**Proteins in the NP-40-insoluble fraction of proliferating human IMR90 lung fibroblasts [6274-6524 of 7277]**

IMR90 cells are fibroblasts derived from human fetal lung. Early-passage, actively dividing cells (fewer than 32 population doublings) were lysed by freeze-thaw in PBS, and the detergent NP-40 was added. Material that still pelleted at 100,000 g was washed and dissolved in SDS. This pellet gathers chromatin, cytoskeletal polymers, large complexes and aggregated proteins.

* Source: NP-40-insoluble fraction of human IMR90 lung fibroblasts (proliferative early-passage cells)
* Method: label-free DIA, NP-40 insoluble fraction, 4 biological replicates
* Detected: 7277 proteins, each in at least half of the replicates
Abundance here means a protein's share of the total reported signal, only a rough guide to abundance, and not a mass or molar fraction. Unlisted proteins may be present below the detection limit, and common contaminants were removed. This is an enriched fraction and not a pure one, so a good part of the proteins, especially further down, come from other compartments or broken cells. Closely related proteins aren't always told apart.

Inositol monophosphatase 1 (IMPA1): 6.8 ppm, found in 3 of 4; Vacuolar protein sorting-associated protein 37B (VPS37B): 6.8 ppm; Transcription factor Dp-1 (TFDP1): 6.8 ppm; Dihydroorotate dehydrogenase (quinone), mitochondrial (DHODH): 6.8 ppm; DCN1-like protein 1 (DCUN1D1): 6.8 ppm; Zinc finger protein 609 (ZNF609): 6.8 ppm; Receptor-interacting serine/threonine-protein kinase 2 (RIPK2): 6.8 ppm; Ankyrin repeat and SOCS box protein 1 (ASB1): 6.8 ppm; Sterile alpha motif domain-containing protein 9-like (SAMD9L): 6.8 ppm; LIM domain-containing protein ajuba (AJUBA): 6.8 ppm; Testis-specific Y-encoded-like protein 2 (TSPYL2): 6.8 ppm, found in 3 of 4; Ribonuclease 3 (DROSHA): 6.8 ppm; Interferon-induced protein 44 (IFI44): 6.8 ppm, found in 3 of 4; Zinc finger protein 593 (ZNF593): 6.7 ppm; Testis-specific Y-encoded-like protein 4 (TSPYL4): 6.7 ppm, found in 3 of 4; Calcium-binding protein 39-like (CAB39L): 6.7 ppm; Glycylpeptide N-tetradecanoyltransferase 2 (NMT2): 6.7 ppm; CWF19-like protein 2 (CWF19L2): 6.7 ppm; Zinc finger protein 462 (ZNF462): 6.7 ppm; TBC1 domain family member 1 (TBC1D1): 6.7 ppm; FLYWCH-type zinc finger-containing protein 1 (FLYWCH1): 6.7 ppm.
Histone-lysine N-methyltransferase 2B (KMT2B): 6.7 ppm; Protein POF1B (POF1B): 6.7 ppm, found in 2 of 4; PX domain-containing protein kinase-like protein (PXK): 6.7 ppm; Inhibitor of nuclear factor kappa-B kinase subunit epsilon (IKBKE): 6.7 ppm; Opioid growth factor receptor (OGFR): 6.7 ppm; Ankyrin repeat and SAM domain-containing protein 1A (ANKS1A): 6.7 ppm; Cytosolic carboxypeptidase 1 (AGTPBP1): 6.7 ppm; NAD kinase (NADK): 6.7 ppm, found in 2 of 4; Zinc finger and BTB domain-containing protein 1 (ZBTB1): 6.7 ppm; Histone deacetylase 5 (HDAC5): 6.6 ppm; Xylulose kinase (XYLB): 6.6 ppm; Receptor tyrosine kinase like orphan receptor 2 (ROR2): 6.6 ppm; Pleckstrin homology domain-containing family A member 4 (PLEKHA4): 6.6 ppm; Zinc finger and BTB domain-containing protein 11 (ZBTB11): 6.6 ppm; Interferon-stimulated 20 kDa exonuclease-like 2 (ISG20L2): 6.6 ppm; Lipase maturation factor 1 (LMF1): 6.6 ppm; Activating molecule in BECN1-regulated autophagy protein 1 (AMBRA1): 6.6 ppm; Zinc finger protein with KRAB and SCAN domains 8 (ZKSCAN8): 6.6 ppm; Proteinase-activated receptor 1 (F2R): 6.6 ppm; Enhancer of polycomb homolog 2 (EPC2): 6.6 ppm; Ras-responsive element-binding protein 1 (RREB1): 6.6 ppm.
Sex comb on midleg-like protein 2 (SCML2): 6.6 ppm; Centromere protein T (CENPT): 6.6 ppm; Spastin (SPAST): 6.6 ppm; Thrombospondin-3 (THBS3): 6.5 ppm; Threonine synthase-like 1 (THNSL1): 6.5 ppm; Membrane-bound transcription factor site-1 protease (MBTPS1): 6.5 ppm; Phospholipid transfer protein (PLTP): 6.5 ppm; Translation initiation factor IF-3, mitochondrial (MTIF3): 6.5 ppm; Transcription activation suppressor family member 2 (TASOR2): 6.5 ppm; SMC5-SMC6 complex localization factor protein 2 (SLF2): 6.5 ppm; Amyloid beta precursor protein binding family B member 2 (APBB2): 6.5 ppm; Glucocorticoid modulatory element-binding protein 1 (GMEB1): 6.5 ppm; Bifunctional 3'-5' exonuclease/ATP-dependent helicase WRN (WRN): 6.5 ppm; CXXC-type zinc finger protein 1 (CXXC1): 6.5 ppm; Proteasome maturation protein (POMP): 6.5 ppm; Leucine-rich repeats and immunoglobulin-like domains protein 3 (LRIG3): 6.5 ppm; Kinesin-like protein KIF18A (KIF18A): 6.5 ppm; EH domain-binding protein 1-like protein 1 (EHBP1L1): 6.5 ppm; Sterol regulatory element-binding protein 1 (SREBF1): 6.5 ppm; Thiosulfate sulfurtransferase/rhodanese-like domain-containing protein 2 (TSTD2): 6.5 ppm, found in 3 of 4; Chromodomain-helicase-DNA-binding protein 9 (CHD9): 6.5 ppm.
WD and tetratricopeptide repeats protein 1 (WDTC1): 6.5 ppm; Zinc finger protein 512B (ZNF512B): 6.5 ppm; Maleylacetoacetate isomerase (GSTZ1): 6.5 ppm; Rho GTPase-activating protein 5 (ARHGAP5): 6.4 ppm; Progesterone-induced-blocking factor 1 (PIBF1): 6.4 ppm; GA-binding protein alpha chain (GABPA): 6.4 ppm; Chaperone Ric-8B (RIC8B): 6.4 ppm; NudC domain-containing protein 3 (NUDCD3): 6.4 ppm; Tyrosyl-DNA phosphodiesterase 2 (TDP2): 6.4 ppm; Oxysterol-binding protein-related protein 10 (OSBPL10): 6.4 ppm; Apoptosis-resistant E3 ubiquitin protein ligase 1 (AREL1): 6.4 ppm; ADP-ribosylation factor-binding protein GGA3 (GGA3): 6.4 ppm; Myosin-11 (MYH11): 6.4 ppm; Fanconi anemia group G protein (FANCG): 6.4 ppm; Alpha-protein kinase 1 (ALPK1): 6.4 ppm, found in 2 of 4; Chondroitin sulfate synthase 3 (CHSY3): 6.4 ppm; Kinetochore-associated protein DSN1 homolog (DSN1): 6.4 ppm; CASP8 and FADD-like apoptosis regulator (CFLAR): 6.4 ppm, found in 3 of 4; Spindle and kinetochore-associated protein 3 (SKA3): 6.4 ppm; Trinucleotide repeat-containing gene 18 protein (TNRC18): 6.3 ppm; Protein FAM98C (FAM98C): 6.3 ppm.
Cyclin-L2 (CCNL2): 6.3 ppm; N-acylethanolamine-hydrolyzing acid amidase (NAAA): 6.3 ppm; tRNA (cytosine(72)-C(5))-methyltransferase NSUN6 (NSUN6): 6.3 ppm; Methanethiol oxidase (SELENBP1): 6.3 ppm; Beta-arrestin-1 (ARRB1): 6.3 ppm; Actin filament-associated protein 1-like 1 (AFAP1L1): 6.3 ppm; Bcl-2-related ovarian killer protein (BOK): 6.3 ppm; Pregnancy-specific beta-1-glycoprotein 4 (PSG4): 6.3 ppm; Histone-lysine N-methyltransferase SETD1B (SETD1B): 6.3 ppm; Histone chaperone ASF1A (ASF1A): 6.3 ppm; Centrin-3 (CETN3): 6.3 ppm; Spindle and centriole-associated protein 1 (SPICE1): 6.3 ppm; PH and SEC7 domain-containing protein 3 (PSD3): 6.3 ppm; Differentially expressed in FDCP 8 homolog (DEF8): 6.2 ppm; Protein cramped-like (CRAMP1): 6.2 ppm, found in 2 of 4; Kinesin-like protein KIF15 (KIF15): 6.2 ppm; GRAM domain-containing protein 2B (GRAMD2B): 6.2 ppm; Zinc finger and BTB domain-containing protein 21 (ZBTB21): 6.2 ppm; Homeobox protein Hox-A5 (HOXA5): 6.2 ppm; RNA-binding protein 33 (RBM33): 6.2 ppm; Lysosomal alpha-glucosidase (GAA): 6.2 ppm.
HAUS augmin-like complex subunit 3 (HAUS3): 6.2 ppm; Mediator of RNA polymerase II transcription subunit 13-like (MED13L): 6.2 ppm; WASP homolog-associated protein with actin, membranes and microtubules (WHAMM): 6.2 ppm; Methyl-CpG-binding domain protein 4 (MBD4): 6.2 ppm; Eukaryotic translation initiation factor 4E transporter (EIF4ENIF1): 6.2 ppm; Protocadherin gamma-A4 (PCDHGA4): 6.1 ppm; Glutathione reductase, mitochondrial (GSR): 6.1 ppm; Ubiquitin-conjugating enzyme E2 H (UBE2H): 6.1 ppm, found in 3 of 4; Mismatch repair endonuclease PMS2 (PMS2): 6.1 ppm; Ubiquitin carboxyl-terminal hydrolase 1 (USP1): 6.1 ppm; Endonuclease G, mitochondrial (ENDOG): 6.1 ppm; Transcriptional adapter 3 (TADA3): 6.1 ppm; Kinase suppressor of Ras 1 (KSR1): 6.1 ppm; Small G protein signaling modulator 3 (SGSM3): 6.1 ppm, found in 3 of 4; Low-density lipoprotein receptor-related protein 5 (LRP5): 6.1 ppm; Rho GTPase-activating protein 31 (ARHGAP31): 6 ppm; Delta(3,5)-Delta(2,4)-dienoyl-CoA isomerase, mitochondrial (ECH1): 6 ppm, found in 2 of 4; GATOR1 complex protein DEPDC5 (DEPDC5): 6 ppm; Reticulophagy regulator 2 (RETREG2): 6 ppm; Rho GTPase-activating protein 29 (ARHGAP29): 6 ppm; Metalloendopeptidase OMA1, mitochondrial (OMA1): 6 ppm, found in 2 of 4.
Sentrin-specific protease 7 (SENP7): 6 ppm; Transcription factor Sp2 (SP2): 6 ppm; F-BAR domain only protein 2 (FCHO2): 6 ppm, found in 2 of 4; GTP-binding protein Di-Ras1 (DIRAS1): 6 ppm; DNA repair protein RAD51 homolog 1 (RAD51): 6 ppm; Protein kinase C epsilon type (PRKCE): 6 ppm; E3 ubiquitin-protein ligase Topors (TOPORS): 5.9 ppm; StAR-related lipid transfer protein 3 (STARD3): 5.9 ppm; Leucine-rich repeat protein 1 (LRR1): 5.9 ppm; Centrosome-associated protein ALMS1 (ALMS1): 5.9 ppm; E3 ubiquitin-protein ligase RNF216 (RNF216): 5.9 ppm; Histone PARylation factor 1 (HPF1): 5.9 ppm; tRNA (guanine-N(7)-)-methyltransferase non-catalytic subunit WDR4 (WDR4): 5.9 ppm; CCR4-NOT transcription complex subunit 6 (CNOT6): 5.9 ppm; FGGY carbohydrate kinase domain-containing protein (FGGY): 5.9 ppm, found in 3 of 4; Programmed cell death protein 7 (PDCD7): 5.9 ppm; Muskelin (MKLN1): 5.9 ppm; Tumor suppressor ARF (CDKN2A): 5.9 ppm; Extracellular serine/threonine protein kinase FAM20C (FAM20C): 5.9 ppm; TATA box-binding protein-associated factor RNA polymerase I subunit B (TAF1B): 5.9 ppm; Intermembrane lipid transfer protein VPS13D (VPS13D): 5.8 ppm.
Solute carrier family 66 member 2 (SLC66A2): 5.8 ppm; Zinc finger protein 292 (ZNF292): 5.8 ppm; Speckle-type POZ protein (SPOP): 5.8 ppm; Phosphoprotein associated with glycosphingolipid-enriched microdomains 1 (PAG1): 5.8 ppm; Very large A-kinase anchor protein (CRYBG3): 5.8 ppm; Carbamoyl-phosphate synthase [ammonia], mitochondrial (CPS1): 5.8 ppm; Coatomer subunit zeta-2 (COPZ2): 5.8 ppm; GRB2-associated-binding protein 2 (GAB2): 5.8 ppm; Adenylate cyclase type 6 (ADCY6): 5.8 ppm; Golgin-45 (BLZF1): 5.8 ppm; Zinc transporter 6 (SLC30A6): 5.8 ppm; Hydroperoxide isomerase ALOXE3 (ALOXE3): 5.8 ppm; ADP-ribosylation factor-like protein 5A (ARL5A): 5.8 ppm; PAN2-PAN3 deadenylation complex catalytic subunit PAN2 (PAN2): 5.8 ppm; Ceramide transfer protein (CERT1): 5.8 ppm; Tyrosine-protein kinase ABL1 (ABL1): 5.8 ppm; Alpha-N-acetylglucosaminidase (NAGLU): 5.7 ppm; Metal transporter CNNM3 (CNNM3): 5.7 ppm; Protocadherin 7 (PCDH7): 5.7 ppm; E3 ubiquitin-protein ligase SH3RF3 (SH3RF3): 5.7 ppm; Protein MTSS 2 (MTSS2): 5.7 ppm.
Serine--tRNA ligase, mitochondrial (SARS2): 5.7 ppm; T-cell activation inhibitor, mitochondrial (TCAIM): 5.7 ppm, found in 2 of 4; Protein FAM234A (FAM234A): 5.7 ppm, found in 3 of 4; Adhesion G-protein coupled receptor G6 (ADGRG6): 5.7 ppm; Transcription initiation factor TFIID subunit 9 (TAF9): 5.7 ppm; WD repeat-containing protein 35 (WDR35): 5.6 ppm; Proline-rich protein PRCC (PRCC): 5.6 ppm, found in 3 of 4; Methyl-CpG-binding protein 2 (MECP2): 5.6 ppm; Protein ABHD13 (ABHD13): 5.6 ppm; FYVE, RhoGEF and PH domain-containing protein 4 (FGD4): 5.6 ppm; F-box only protein 17 (FBXO17): 5.6 ppm; Dystrobrevin beta (DTNB): 5.6 ppm, found in 3 of 4; Nucleolar and spindle-associated protein 1 (NUSAP1): 5.6 ppm; Protein unc-119 homolog A (UNC119): 5.6 ppm; Protein Smaug homolog 1 (SAMD4A): 5.6 ppm; Serine/threonine-protein kinase SIK3 (SIK3): 5.6 ppm; Serine/threonine-protein kinase greatwall (MASTL): 5.6 ppm; Interferon regulatory factor 6 (IRF6): 5.5 ppm; Histone-lysine N-methyltransferase SETD2 (SETD2): 5.5 ppm; Arf-GAP domain and FG repeat-containing protein 2 (AGFG2): 5.5 ppm; BTB/POZ domain-containing adapter for CUL3-mediated RhoA degradation protein 2 (TNFAIP1): 5.5 ppm.
KIAA1549 like (KIAA1549L): 5.5 ppm; Coiled-coil domain-containing protein 90B, mitochondrial (CCDC90B): 5.5 ppm, found in 3 of 4; Ubiquitin carboxyl-terminal hydrolase 20 (USP20): 5.5 ppm; Nucleobindin-2 (NUCB2): 5.5 ppm; Kelch domain-containing protein 4 (KLHDC4): 5.5 ppm; Transmembrane and coiled-coil domain-containing protein 4 (TMCO4): 5.5 ppm; Ribose-5-phosphate isomerase (RPIA): 5.4 ppm; MAP kinase-interacting serine/threonine-protein kinase 1 (MKNK1): 5.4 ppm; E3 ubiquitin-protein ligase DZIP3 (DZIP3): 5.4 ppm; Protein IMPACT (IMPACT): 5.4 ppm; AP-4 complex accessory subunit RUSC1 (RUSC1): 5.4 ppm; Palmitoyltransferase ZDHHC8 (ZDHHC8): 5.4 ppm; UDP-GalNAc:beta-1,3-N-acetylgalactosaminyltransferase 1 (B3GALNT1): 5.4 ppm, found in 3 of 4; Vesicle-associated membrane protein 4 (VAMP4): 5.4 ppm, found in 3 of 4; Vacuolar fusion protein MON1 homolog A (MON1A): 5.4 ppm; Serologically defined colon cancer antigen 8 (SDCCAG8): 5.4 ppm; Nonsense-mediated mRNA decay factor SMG9 (SMG9): 5.4 ppm; Mitotic spindle assembly checkpoint protein MAD2B (MAD2L2): 5.4 ppm; DENN domain-containing protein 5B (DENND5B): 5.4 ppm, found in 2 of 4; Coiled-coil and C2 domain-containing protein 2A (CC2D2A): 5.4 ppm; Serine/threonine-protein kinase 33 (STK33): 5.3 ppm.
Centriolar coiled-coil protein of 110 kDa (CCP110): 5.3 ppm; CD99 antigen-like protein 2 (CD99L2): 5.3 ppm; CDK5 and ABL1 enzyme substrate 2 (CABLES2): 5.3 ppm; PRKCA-binding protein (PICK1): 5.3 ppm; Nuclear speckle splicing regulatory protein 1 (NSRP1): 5.3 ppm; SH2/SH3 adapter protein NCK1 (NCK1): 5.3 ppm; Histone-lysine N-methyltransferase 2D (KMT2D): 5.3 ppm; BCLAF1 and THRAP3 family member 3 (BCLAF3): 5.3 ppm, found in 2 of 4; Little elongation complex subunit 2 (ICE2): 5.3 ppm; Protein tyrosine phosphatase domain-containing protein 1 (PTPDC1): 5.3 ppm, found in 2 of 4; Leukocyte receptor cluster member 9 (LENG9): 5.3 ppm; Cullin-9 (CUL9): 5.3 ppm; BCL-6 corepressor-like protein 1 (BCORL1): 5.3 ppm; Nuclear factor of activated T-cells, cytoplasmic 3 (NFATC3): 5.2 ppm; PHD finger protein 10 (PHF10): 5.2 ppm; REST corepressor 1 (RCOR1): 5.2 ppm; Zinc finger protein 131 (ZNF131): 5.2 ppm; Beta-casein (CSN2): 5.2 ppm, found in 3 of 4; Sodium/hydrogen exchanger 7 (SLC9A7): 5.2 ppm, found in 2 of 4; Centrosome-associated protein CEP250 (CEP250): 5.2 ppm; Inositol 1,4,5-triphosphate receptor associated 1 (IRAG1): 5.2 ppm.
NAD(P)H oxidoreductase RTN4IP1, mitochondrial (RTN4IP1): 5.2 ppm; CCR4-NOT transcription complex subunit 8 (CNOT8): 5.2 ppm; Ubiquitin-conjugating enzyme E2 E2 (UBE2E2): 5.2 ppm; E3 SUMO-protein ligase ZNF451 (ZNF451): 5.2 ppm; Kelch-like protein 42 (KLHL42): 5.2 ppm; Ankyrin repeat domain-containing protein 27 (ANKRD27): 5.2 ppm; Cyclic AMP-responsive element-binding protein 3-like protein 2 (CREB3L2): 5.2 ppm; Dipeptidyl peptidase 3 (DPP3): 5.2 ppm; CDK5 regulatory subunit-associated protein 2 (CDK5RAP2): 5.1 ppm; WD repeat-containing protein 25 (WDR25): 5.1 ppm, found in 2 of 4; ADP-ribosylation factor-like protein 4C (ARL4C): 5.1 ppm; Centrosomal AT-AC splicing factor (CENATAC): 5.1 ppm; Transcription regulator protein BACH1 (BACH1): 5.1 ppm, found in 2 of 4; Ribonuclease H1 (RNASEH1): 5.1 ppm; RNA/RNP complex-1-interacting phosphatase (DUSP11): 5.1 ppm; Katanin-interacting protein (KATNIP): 5.1 ppm; HLA class I histocompatibility antigen, alpha chain E (HLA-E): 5.1 ppm; Histone acetyltransferase KAT6A (KAT6A): 5.1 ppm; Fizzy-related protein homolog (FZR1): 5.1 ppm; KAT8 regulatory NSL complex subunit 2 (KANSL2): 5.1 ppm.